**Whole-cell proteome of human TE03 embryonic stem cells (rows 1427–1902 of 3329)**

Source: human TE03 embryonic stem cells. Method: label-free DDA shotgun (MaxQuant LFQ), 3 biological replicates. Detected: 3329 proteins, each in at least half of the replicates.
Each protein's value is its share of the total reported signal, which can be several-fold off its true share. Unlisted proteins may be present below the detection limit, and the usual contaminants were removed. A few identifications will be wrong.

| gene name | abundance (ppm) | detected in |
| --- | --- | --- |
| CARHSP1 | 63 | 3/3 |
| UQCRB | 63 | 3/3 |
| PPIL1 | 63 | 3/3 |
| HIBCH | 63 | 3/3 |
| GLB1 | 63 | 3/3 |
| RAVER1 | 63 | 3/3 |
| MYDGF | 62 | 3/3 |
| NOL11 | 62 | 3/3 |
| PNO1 | 62 | 3/3 |
| TSNAX | 62 | 3/3 |
| THOC2 | 62 | 3/3 |
| GNL3 | 62 | 3/3 |
| KYAT3 | 62 | 3/3 |
| CLINT1 | 62 | 3/3 |
| PDS5B | 62 | 3/3 |
| EMG1 | 62 | 3/3 |
| COPZ1 | 62 | 3/3 |
| CSNK2A2 | 62 | 3/3 |
| IDH3A | 62 | 3/3 |
| DPF2 | 62 | 3/3 |
| MTHFD1L | 61 | 3/3 |
| FAM98A | 61 | 3/3 |
| EIF2AK2 | 61 | 3/3 |
| MTCH1 | 61 | 3/3 |
| PAFAH1B1 | 61 | 3/3 |
| RRP9 | 61 | 3/3 |
| SSR1 | 61 | 3/3 |
| WDR18 | 61 | 3/3 |
| NSDHL | 61 | 3/3 |
| S100A10 | 61 | 3/3 |
| MIX23 | 61 | 3/3 |
| UBE2Z | 61 | 3/3 |
| UQCRFS1/UQCRFS1P1 | 60 | 3/3 |
| PGM2 | 60 | 3/3 |
| NOL6 | 60 | 3/3 |
| CLDN6 | 60 | 3/3 |
| GTF3C1 | 60 | 3/3 |
| SCCPDH | 60 | 3/3 |
| VSNL1 | 60 | 3/3 |
| SYNE2 | 60 | 3/3 |
| NIT2 | 60 | 3/3 |
| SELENBP1 | 60 | 3/3 |
| THOP1 | 60 | 3/3 |
| SELENOH | 59 | 3/3 |
| MEX3D/MEX3A/MEX3B/… | 59 | 3/3 |
| MCMBP | 59 | 3/3 |
| MTX2 | 59 | 3/3 |
| DDX23 | 59 | 3/3 |
| LAMTOR1 | 59 | 3/3 |
| HSBP1 | 59 | 3/3 |
| RSU1 | 59 | 3/3 |
| RAD21 | 59 | 3/3 |
| RBPMS | 59 | 3/3 |
| IDI1 | 59 | 3/3 |
| RPRD1A | 59 | 3/3 |
| SMAD2/SMAD3 | 59 | 3/3 |
| SIN3A | 59 | 3/3 |
| POGZ | 58 | 3/3 |
| PIN4 | 58 | 3/3 |
| LAMA5 | 58 | 3/3 |
| SWAP70 | 58 | 3/3 |
| GM2A | 58 | 3/3 |
| UQCRH | 58 | 3/3 |
| RRS1 | 58 | 3/3 |
| GSTZ1 | 58 | 3/3 |
| BAZ1B | 58 | 3/3 |
| NHP2 | 58 | 3/3 |
| WDR36 | 58 | 3/3 |
| LIG3 | 58 | 3/3 |
| CYFIP1 | 58 | 3/3 |
| CORO7 | 57 | 3/3 |
| SH3GL1 | 57 | 3/3 |
| ARHGEF2 | 57 | 3/3 |
| TRIM24 | 57 | 3/3 |
| ILK | 57 | 3/3 |
| LYAR | 57 | 3/3 |
| CPSF2 | 56 | 3/3 |
| MYL1/MYL3 | 56 | 3/3 |
| GRWD1 | 56 | 3/3 |
| STAG2 | 56 | 3/3 |
| UFD1 | 56 | 3/3 |
| PGM3 | 56 | 3/3 |
| ZMYM2 | 56 | 3/3 |
| GAR1 | 56 | 3/3 |
| STRN | 56 | 3/3 |
| KIF2C | 56 | 3/3 |
| NOP10 | 55 | 3/3 |
| FYCO1 | 55 | 2/3 |
| BLVRA | 55 | 3/3 |
| CUL1 | 55 | 3/3 |
| DBNL | 55 | 3/3 |
| POLDIP3 | 55 | 3/3 |
| PFDN2 | 55 | 3/3 |
| PIN1 | 55 | 3/3 |
| PPIG | 55 | 3/3 |
| PTBP3 | 55 | 3/3 |
| NUP43 | 54 | 3/3 |
| RAB10 | 54 | 3/3 |
| SEC24D | 54 | 3/3 |
| HINT2 | 54 | 3/3 |
| M6PR | 54 | 3/3 |
| NDUFA4 | 54 | 3/3 |
| HRAS | 54 | 3/3 |
| ATP6V1E1 | 54 | 3/3 |
| SMCHD1 | 54 | 3/3 |
| SRSF11 | 54 | 3/3 |
| AKR7A2 | 54 | 3/3 |
| DAD1 | 54 | 3/3 |
| HSPBP1 | 54 | 3/3 |
| SNX6 | 54 | 3/3 |
| UBXN1 | 54 | 3/3 |
| NDUFS2 | 54 | 3/3 |
| YARS2 | 54 | 3/3 |
| UTP15 | 54 | 3/3 |
| ACBD3 | 53 | 3/3 |
| CYB5A | 53 | 3/3 |
| TIMM50 | 53 | 3/3 |
| PDXK | 53 | 3/3 |
| DIABLO | 53 | 3/3 |
| SEPTIN10 | 53 | 3/3 |
| ARL6IP5 | 53 | 3/3 |
| ATP1B1 | 53 | 3/3 |
| SMN1 | 53 | 3/3 |
| PPIF | 53 | 3/3 |
| ERGIC1 | 53 | 3/3 |
| NDUFA5 | 53 | 3/3 |
| LBR | 53 | 3/3 |
| POU5F1/POU5F1B | 52 | 3/3 |
| YTHDF2 | 52 | 3/3 |
| SPCS2 | 52 | 3/3 |
| PAPSS1 | 52 | 3/3 |
| PPID | 52 | 3/3 |
| NDUFB10 | 52 | 3/3 |
| CTBP1 | 52 | 3/3 |
| NAA10 | 52 | 3/3 |
| AGO2 | 52 | 3/3 |
| NDUFV1 | 52 | 3/3 |
| UBLCP1 | 52 | 3/3 |
| SNW1 | 52 | 3/3 |
| ARID1A | 52 | 3/3 |
| POLR2H | 52 | 3/3 |
| TTC1 | 52 | 3/3 |
| STT3B | 52 | 3/3 |
| PRPF4 | 52 | 3/3 |
| GLYR1 | 51 | 3/3 |
| SDHB | 51 | 3/3 |
| ARF5 | 51 | 3/3 |
| FAM136A | 51 | 3/3 |
| NIF3L1 | 51 | 3/3 |
| TIPRL | 51 | 3/3 |
| EIF2B1 | 51 | 3/3 |
| UBFD1 | 51 | 3/3 |
| CPOX | 51 | 3/3 |
| WDR82 | 51 | 3/3 |
| CPT1A | 51 | 3/3 |
| GFUS | 51 | 3/3 |
| NCLN | 50 | 3/3 |
| TKFC | 50 | 3/3 |
| RBP1 | 50 | 3/3 |
| CSTF3 | 50 | 3/3 |
| ZRANB2 | 50 | 3/3 |
| SRP54 | 50 | 3/3 |
| ATOX1 | 50 | 3/3 |
| PMPCB | 50 | 3/3 |
| GCSH | 50 | 3/3 |
| PPP2R5D | 50 | 3/3 |
| UBE2V2 | 50 | 3/3 |
| HDGFL2 | 50 | 3/3 |
| APP | 49 | 3/3 |
| PYM1 | 49 | 3/3 |
| CERT1 | 49 | 3/3 |
| GNG5 | 49 | 3/3 |
| MRPL49 | 49 | 3/3 |
| NIPSNAP2 | 49 | 3/3 |
| SMARCD2 | 49 | 3/3 |
| PLCB3 | 48 | 3/3 |
| GGH | 48 | 3/3 |
| DCPS | 48 | 3/3 |
| SEH1L | 48 | 3/3 |
| SCAF4 | 48 | 3/3 |
| MRPL4 | 48 | 3/3 |
| DYNLRB1/DYNLRB2 | 48 | 3/3 |
| RBX1 | 48 | 3/3 |
| EEF1A2 | 48 | 3/3 |
| SLC25A11 | 48 | 3/3 |
| APIP | 48 | 3/3 |
| ACADSB | 48 | 3/3 |
| NNT | 48 | 3/3 |
| MESD | 48 | 3/3 |
| PDCD10 | 47 | 3/3 |
| ATP5MJ | 47 | 3/3 |
| ASH2L | 47 | 3/3 |
| CHTOP | 47 | 3/3 |
| CTH | 47 | 3/3 |
| KIF5C/KIF5A | 47 | 3/3 |
| CPSF3 | 47 | 3/3 |
| PDK3 | 47 | 3/3 |
| PDHX | 47 | 3/3 |
| PDIA5 | 47 | 3/3 |
| LLGL1 | 47 | 3/3 |
| PRRC1 | 47 | 3/3 |
| ATL3 | 47 | 3/3 |
| PRRC2C | 47 | 3/3 |
| TUBA4A | 47 | 3/3 |
| NUP98 | 47 | 3/3 |
| TMED2 | 47 | 3/3 |
| GFM1 | 46 | 3/3 |
| TRIP6 | 46 | 3/3 |
| TRMT10C | 46 | 3/3 |
| SF3B4 | 46 | 3/3 |
| RRAS | 46 | 3/3 |
| TM9SF4 | 46 | 3/3 |
| CRTAP | 46 | 3/3 |
| SMARCE1 | 46 | 3/3 |
| FABP3 | 46 | 3/3 |
| ENOPH1 | 46 | 3/3 |
| MAD2L1 | 46 | 3/3 |
| ATP6V0A1 | 46 | 3/3 |
| LIN7C/LIN7A | 46 | 3/3 |
| PGP | 46 | 3/3 |
| NTPCR | 46 | 3/3 |
| VPS26A | 46 | 3/3 |
| PIPOX | 46 | 3/3 |
| NAA50 | 46 | 3/3 |
| PSMG1 | 45 | 3/3 |
| COX7A2 | 45 | 3/3 |
| PRKRA | 45 | 3/3 |
| MCU | 45 | 3/3 |
| MRPS7 | 45 | 3/3 |
| CELF1 | 45 | 3/3 |
| CNOT9 | 45 | 3/3 |
| DNAJB6 | 45 | 3/3 |
| PTPN1 | 45 | 3/3 |
| PBRM1 | 45 | 3/3 |
| CHMP4B | 44 | 3/3 |
| GLUL | 44 | 3/3 |
| PES1 | 44 | 3/3 |
| LMCD1 | 44 | 3/3 |
| LAS1L | 44 | 3/3 |
| COPS7B | 44 | 3/3 |
| ERLIN1 | 44 | 3/3 |
| LACTB2 | 44 | 3/3 |
| IDH3G | 44 | 3/3 |
| UBXN7 | 44 | 3/3 |
| PSMD9 | 44 | 3/3 |
| TMEM205 | 44 | 3/3 |
| AP1M2 | 44 | 3/3 |
| HYDIN | 43 | 3/3 |
| DDX47 | 43 | 3/3 |
| BMS1 | 43 | 3/3 |
| PICALM | 43 | 3/3 |
| MOB1A/MOB1B | 43 | 3/3 |
| UTP4 | 43 | 3/3 |
| UBE2C | 43 | 3/3 |
| CPT2 | 43 | 3/3 |
| RAB21 | 43 | 3/3 |
| BYSL | 43 | 3/3 |
| LRPAP1 | 43 | 2/3 |
| PTRH2 | 43 | 3/3 |
| FTSJ3 | 43 | 3/3 |
| DCTPP1 | 43 | 3/3 |
| DDX27 | 43 | 3/3 |
| L1RE1 | 43 | 3/3 |
| TXNDC17 | 43 | 3/3 |
| NDUFA13 | 43 | 3/3 |
| KDM3B | 43 | 3/3 |
| UTP20 | 43 | 3/3 |
| AGPS | 43 | 3/3 |
| PDPR | 43 | 3/3 |
| ZMPSTE24 | 42 | 3/3 |
| WDR3 | 42 | 3/3 |
| RANBP3 | 42 | 3/3 |
| REXO2 | 42 | 3/3 |
| SGPL1 | 42 | 3/3 |
| BOP1 | 42 | 3/3 |
| PRODH | 42 | 3/3 |
| RNASET2 | 42 | 3/3 |
| GSS | 42 | 3/3 |
| SDCBP | 41 | 3/3 |
| PHIP | 41 | 3/3 |
| VAMP3/VAMP2 | 41 | 3/3 |
| ARL1 | 41 | 3/3 |
| MBD3 | 41 | 3/3 |
| APPL1 | 41 | 3/3 |
| CLASP1 | 41 | 3/3 |
| SPART | 41 | 3/3 |
| PPA2 | 41 | 3/3 |
| SARS2 | 41 | 3/3 |
| ARID3B | 41 | 3/3 |
| PTGR1 | 41 | 3/3 |
| SYMPK | 41 | 3/3 |
| BDH2 | 41 | 3/3 |
| OCIAD2 | 41 | 3/3 |
| HSPA14 | 41 | 3/3 |
| RPRD1B | 41 | 3/3 |
| BPNT1 | 41 | 3/3 |
| SCARB2 | 41 | 3/3 |
| TP53I3 | 41 | 3/3 |
| UCHL5 | 41 | 3/3 |
| UFM1 | 40 | 3/3 |
| GSTK1 | 40 | 3/3 |
| SORL1 | 40 | 3/3 |
| SPCS3 | 40 | 3/3 |
| SBDS | 40 | 3/3 |
| IDH3B | 40 | 3/3 |
| ARPC5 | 40 | 3/3 |
| ASAH1 | 40 | 3/3 |
| BABAM1 | 40 | 3/3 |
| SUPT5H | 40 | 3/3 |
| UNC45A | 40 | 3/3 |
| PACSIN2 | 40 | 3/3 |
| SPCS1 | 40 | 3/3 |
| GNL1 | 40 | 3/3 |
| MAN2B1 | 40 | 3/3 |
| DSG2 | 39 | 3/3 |
| UBE2G1 | 39 | 3/3 |
| RHOT2 | 39 | 3/3 |
| NAGK | 39 | 3/3 |
| RPL38 | 39 | 3/3 |
| PLRG1 | 39 | 3/3 |
| ATP6V1H | 39 | 3/3 |
| AP3M1 | 39 | 3/3 |
| PRPF31 | 39 | 3/3 |
| CUL2 | 39 | 3/3 |
| CYB5R2 | 39 | 3/3 |
| ZBTB8OS | 39 | 3/3 |
| TP53BP1 | 39 | 3/3 |
| GAPVD1 | 39 | 3/3 |
| RAP1GDS1 | 39 | 3/3 |
| RBM10 | 38 | 3/3 |
| GMPR2 | 38 | 3/3 |
| USP28 | 38 | 3/3 |
| FTO | 38 | 3/3 |
| STX7 | 38 | 3/3 |
| TNKS1BP1 | 38 | 3/3 |
| NUP85 | 38 | 3/3 |
| MACROH2A2 | 38 | 3/3 |
| TMA7 | 38 | 3/3 |
| MARK3/MARK1 | 38 | 3/3 |
| ESRP1 | 38 | 3/3 |
| HP1BP3 | 38 | 3/3 |
| SKIC3 | 38 | 3/3 |
| ADD2 | 38 | 3/3 |
| PLEKHA5 | 38 | 3/3 |
| PWP2 | 38 | 3/3 |
| ATP5F1EP2/ATP5F1E | 38 | 3/3 |
| SON | 38 | 3/3 |
| TOR1AIP1 | 38 | 3/3 |
| DNAJC10 | 38 | 3/3 |
| KIF1A | 37 | 3/3 |
| FIS1 | 37 | 3/3 |
| EXOSC5 | 37 | 3/3 |
| BUD31 | 37 | 3/3 |
| SRPRB | 37 | 3/3 |
| RPS6KA1 | 37 | 3/3 |
| HCCS | 37 | 3/3 |
| REEP5 | 37 | 3/3 |
| NDUFA10 | 37 | 3/3 |
| NAA25 | 37 | 3/3 |
| GNAS | 37 | 3/3 |
| GBF1 | 36 | 3/3 |
| CLPX | 36 | 3/3 |
| COPS8 | 36 | 3/3 |
| DHX30 | 36 | 3/3 |
| PAPSS2 | 36 | 3/3 |
| CCDC124 | 36 | 3/3 |
| ATP6V1G1 | 36 | 3/3 |
| MRPL11 | 36 | 3/3 |
| PGAM5 | 36 | 3/3 |
| NDUFB9 | 36 | 3/3 |
| NDUFV2 | 36 | 3/3 |
| COPS5 | 36 | 3/3 |
| SULT1A4/SULT1A3 | 36 | 3/3 |
| CTCF | 36 | 3/3 |
| TMCO1 | 35 | 3/3 |
| ATP6V1C1 | 35 | 3/3 |
| MRPL38 | 35 | 3/3 |
| ZW10 | 35 | 3/3 |
| ATP6V0D1 | 35 | 3/3 |
| NOL9 | 35 | 3/3 |
| CCNB1 | 35 | 3/3 |
| MRPL1 | 35 | 3/3 |
| FKBP5 | 35 | 3/3 |
| RAB3GAP1 | 35 | 3/3 |
| TPM3 | 35 | 3/3 |
| EBNA1BP2 | 35 | 3/3 |
| LIG1 | 35 | 3/3 |
| TMA16 | 35 | 3/3 |
| RPF2 | 35 | 3/3 |
| PITRM1 | 35 | 3/3 |
| DHX57 | 35 | 3/3 |
| DHCR7 | 35 | 3/3 |
| POFUT1 | 35 | 3/3 |
| GORASP2 | 35 | 3/3 |
| TST | 35 | 3/3 |
| NUP188 | 35 | 3/3 |
| RPE | 35 | 3/3 |
| KIF11 | 35 | 3/3 |
| SCPEP1 | 34 | 3/3 |
| RTCA | 34 | 3/3 |
| NUDCD2 | 34 | 3/3 |
| SEPTIN6 | 34 | 3/3 |
| TIAL1 | 34 | 3/3 |
| CUL4B | 34 | 3/3 |
| ELP1 | 34 | 3/3 |
| TOMM5 | 34 | 3/3 |
| DYNC1LI2 | 34 | 3/3 |
| DENR | 34 | 3/3 |
| LSM5 | 34 | 3/3 |
| ZC3H4 | 34 | 3/3 |
| C11orf54 | 34 | 3/3 |
| MGST3 | 34 | 3/3 |
| DNAJC9 | 34 | 3/3 |
| NT5DC1 | 34 | 3/3 |
| TTN | 34 | 3/3 |
| FIP1L1 | 34 | 3/3 |
| ACSS3 | 34 | 3/3 |
| DSC2 | 34 | 3/3 |
| CGNL1 | 34 | 3/3 |
| DTYMK | 34 | 3/3 |
| HMBS | 34 | 3/3 |
| TBRG4 | 33 | 3/3 |
| ARPC5L | 33 | 3/3 |
| LETM1 | 33 | 3/3 |
| M0QYT0 | 33 | 3/3 |
| GBE1 | 33 | 3/3 |
| ADAM10 | 33 | 3/3 |
| ITGAV | 33 | 3/3 |
| PRRC2A | 33 | 3/3 |
| IMPA1 | 33 | 3/3 |
| MAK16 | 33 | 3/3 |
| SCRIB | 33 | 3/3 |
| MGME1 | 33 | 3/3 |
| KIFBP | 33 | 3/3 |
| ZC3H15 | 33 | 3/3 |
| MAP2K6 | 33 | 3/3 |
| BROX | 33 | 3/3 |
| RER1 | 33 | 3/3 |
| SDAD1 | 33 | 3/3 |
| CTSA | 33 | 3/3 |
| SARDH | 33 | 3/3 |
| ZFR | 33 | 3/3 |
| CISD2 | 33 | 3/3 |
| FADS2 | 33 | 3/3 |
| IVD | 33 | 3/3 |
| CDV3 | 33 | 3/3 |
| PPP1R14B | 33 | 3/3 |
| TOMM20 | 32 | 3/3 |
| ADK | 32 | 3/3 |
| RIDA | 32 | 2/3 |
| ARL2 | 32 | 3/3 |
| NT5C | 32 | 3/3 |
| MYH14 | 32 | 3/3 |
| TBL1XR1/TBL1Y/TBL1X | 32 | 3/3 |
| NPTN | 32 | 3/3 |
| CD81 | 32 | 3/3 |
| SRP19 | 32 | 3/3 |
| GLRX5 | 32 | 3/3 |
| RNMT | 32 | 3/3 |
| PLSCR1 | 32 | 3/3 |
| ENY2 | 32 | 3/3 |
| CXADR | 32 | 3/3 |
| MAP1LC3B/MAP1LC3B2 | 32 | 3/3 |
| YES1 | 32 | 3/3 |
| ADD3 | 32 | 3/3 |
| TSFM | 32 | 3/3 |
| CSNK1A1 | 32 | 3/3 |
| GSTM4 | 32 | 3/3 |
| ZNF638 | 32 | 3/3 |
| PSMD5 | 32 | 3/3 |
| GTF3C4 | 32 | 3/3 |
| DHX36 | 32 | 3/3 |
| GLA | 31 | 3/3 |
| EXOSC4 | 31 | 3/3 |
| NUP107 | 31 | 3/3 |
| KAT7 | 31 | 3/3 |